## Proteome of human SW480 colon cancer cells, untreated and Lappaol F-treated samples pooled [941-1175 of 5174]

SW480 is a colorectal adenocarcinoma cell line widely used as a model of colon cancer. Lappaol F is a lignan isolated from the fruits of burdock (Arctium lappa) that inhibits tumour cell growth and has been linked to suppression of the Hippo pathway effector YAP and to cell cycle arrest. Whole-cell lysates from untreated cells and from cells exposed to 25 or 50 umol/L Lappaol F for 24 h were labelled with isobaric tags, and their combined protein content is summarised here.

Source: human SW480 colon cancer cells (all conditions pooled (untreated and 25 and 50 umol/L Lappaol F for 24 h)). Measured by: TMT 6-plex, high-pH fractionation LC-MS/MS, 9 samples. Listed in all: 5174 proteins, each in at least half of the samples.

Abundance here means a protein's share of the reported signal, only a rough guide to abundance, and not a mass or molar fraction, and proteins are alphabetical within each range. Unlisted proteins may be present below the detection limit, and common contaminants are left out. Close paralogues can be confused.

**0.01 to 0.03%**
ABCD3 [P28288]; ABHD10 [Q9NUJ1]; ACADM [P11310]; ACOT9 [Q9Y305]; ACSL4 [O60488]; AKR1A1 [P14550]; ALDH3A2 [P51648]; AP1G1 [O43747]; AP3D1 [O14617]; APRT [P07741]; ARF4 [P18085]; ARHGAP29 [Q52LW3]; ATP6V1B2 [P21281]; ATP6V1C1 [P21283]; BAIAP2L1 [Q9UHR4]; BAZ1A [Q9NRL2]; BIRC6 [Q9NR09]; BMS1 [Q14692]; C1QBP [Q07021]; CAT [P04040]; CBX1 [P83916]; CCDC6 [Q16204]; CDC27 [P30260]; CDK1 [P06493]; CDK5RAP3 [Q96JB5]; CDK9 [P50750]; CEBPZ [Q03701]; CELF1 [Q92879]; CLINT1 [Q14677].
CNN3 [Q15417]; CNP [P09543]; COLGALT1 [Q8NBJ5]; COPS4 [Q9BT78]; COPS5 [Q92905]; COX5A [P20674]; CPSF6 [Q16630]; CPSF7 [Q8N684]; CRNKL1 [Q9BZJ0]; CSK [P41240]; CSNK2A2 [P19784]; CSNK2B [P67870]; CSTF2 [P33240]; CTSB [P07858]; CUL2 [Q13617]; CUL4B [Q13620]; CWC22 [Q9HCG8]; DBI [P07108]; DBNL [Q9UJU6]; DCXR [Q7Z4W1]; DDT/DDTL [P30046]; DDX10 [Q13206]; DLST [P36957]; DNAJC13 [O75165]; DNAJC8 [O75937]; DPYSL2 [Q16555]; DTYMK [P23919]; ECHS1 [P30084]; EIF6 [P56537].
ELAVL1 [Q15717]; ELOB [Q15370]; ELP1 [O95163]; EML4 [Q9HC35]; EPCAM [P16422]; EPS15L1 [Q9UBC2]; ERC1 [Q8IUD2]; ERP44 [Q9BS26]; ESYT2 [A0FGR8]; ETFB [P38117]; ETHE1 [O95571]; FARSA [Q9Y285]; FXR1 [P51114]; GATAD2A [Q86YP4]; GCLC [P48506]; GIGYF2 [Q6Y7W6]; GLRX3 [O76003]; GNAS [P63092]; GNB2/GNB4 [P62879]; GOLGA2 [Q08379]; GOLGA4 [Q13439]; GPC1 [P35052]; GTF2F2 [P13984]; GTF3C1 [Q12789]; HADH [Q16836]; HAT1 [O14929]; HBS1L [Q9Y450]; HSD17B10 [Q99714]; HTATSF1 [O43719].
INTS1 [Q8N201]; IPO9 [Q96P70]; ITGA3 [P26006]; KDM1A [O60341]; KIF11 [P52732]; LAMC1 [P11047]; LARP1 [Q6PKG0]; LUZP1 [Q86V48]; MAP1S [Q66K74]; MAP2K3 [P46734]; MCCC2 [Q9HCC0]; METAP2 [P50579]; MIPEP [Q99797]; MOV10 [Q9HCE1]; MRPL44 [Q9H9J2]; MRPS7 [Q9Y2R9]; MRTO4 [Q9UKD2]; MTAP [Q13126]; MTHFD2 [P13995]; MYL12A/MYL12B/MYL9 [P19105]; MYO1B [O43795]; NAA10 [P41227]; NACA [Q13765]; NANS [Q9NR45]; NAP1L1 [P55209]; NENF [Q9UMX5]; NIFK [Q9BYG3]; NMD3 [Q96D46]; NOMO1/NOMO3/NOMO2 [Q15155].
NPC2 [P61916]; NUDT5 [Q9UKK9]; NUP160 [Q12769]; NUP50 [Q9UKX7]; NUP85 [Q9BW27]; NUTF2 [P61970]; OGA [O60502]; OXCT1 [P55809]; PAF1 [Q8N7H5]; PAFAH1B1 [P43034]; PARP4 [Q9UKK3]; PDLIM7 [Q9NR12]; PDP1 [Q9P0J1]; PFDN5 [Q99471]; PFKL [P17858]; PGAM5 [Q96HS1]; PKP3 [Q9Y446]; PMPCB [O75439]; PNP [P00491]; POLE [Q07864]; POLR1A [O95602]; PPME1 [Q9Y570]; PPP1R10 [Q96QC0]; PPP4R3A [Q6IN85]; PPP6R3 [Q5H9R7]; PREP [P48147]; PRKCD [Q05655]; PRP4K [Q13523]; PRPF31 [Q8WWY3].
PRPF4 [O43172]; PRPS2 [P11908]; PSMB5 [P28074]; PSMB7 [Q99436]; PTK2 [Q05397]; PTPN1 [P18031]; PUS7 [Q96PZ0]; RAB11FIP1 [Q6WKZ4]; RAB14 [P61106]; RAB3GAP2 [Q9H2M9]; RAB6A [P20340]; RALY [Q9UKM9]; RAP1GDS1 [P52306]; RBBP4 [Q09028]; RBM39 [Q14498]; RCC1 [P18754]; RCN1 [Q15293]; RFC4 [P35249]; RGS10 [O43665]; RIOX2 [Q8IUF8]; RIPK1 [Q13546]; RPA2 [P15927]; RPL14 [P50914]; RPL27A [P46776]; RPL32 [P62910]; RPL35 [P42766]; RPL36A [P83881]; RPLP2 [P05387]; RPN2 [P04844].
RPS18 [P62269]; RPS20 [P60866]; RPS25 [P62851]; RPS28 [P62857]; RRM2 [P31350]; RRP12 [Q5JTH9]; RRP15 [Q9Y3B9]; RRP9 [O43818]; RTRAF [Q9Y224]; SARS1 [P49591]; SCP2 [P22307]; SEC22B [O75396]; SEC23A [Q15436]; SEPTIN10 [Q9P0V9]; SEPTIN11 [Q9NVA2]; SGTA [O43765]; SH3PXD2B [A1X283]; SLC25A1 [P53007]; SLC25A24 [Q6NUK1]; SLC25A6 [P12236]; SNRPB/SNRPN [P14678]; SNW1 [Q13573]; SNX1 [Q13596]; SQSTM1 [Q13501]; SRP9 [P49458]; STT3B [Q8TCJ2]; STUB1 [Q9UNE7]; SUGP1 [Q8IWZ8]; SYAP1 [Q96A49].
TBC1D15 [Q8TC07]; TBCD [Q9BTW9]; TBL2 [Q9Y4P3]; TFAM [Q00059]; THOC2 [Q8NI27]; TIAL1 [Q01085]; TKFC [Q3LXA3]; TM9SF2 [Q99805]; TMSB10 [P63313]; TOMM34 [Q15785]; TOR1AIP1 [Q5JTV8]; TRA2B [P62995]; TRIM33 [Q9UPN9]; TRRAP [Q9Y4A5]; TUBB6 [Q9BUF5]; TXN [P10599]; UBE2I [P63279]; UBE2K [P61086]; UBE2M [P61081]; UCHL5 [Q9Y5K5]; UMPS [P11172]; UQCRB [P14927]; UQCRC1 [P31930]; UQCRC2 [P22695]; USP10 [Q14694]; USP14 [P54578]; UTP4 [Q969X6]; VCPIP1 [Q96JH7]; VDAC3 [Q9Y277].
WDR12 [Q9GZL7]; WDR3 [Q9UNX4]; YTHDF2 [Q9Y5A9].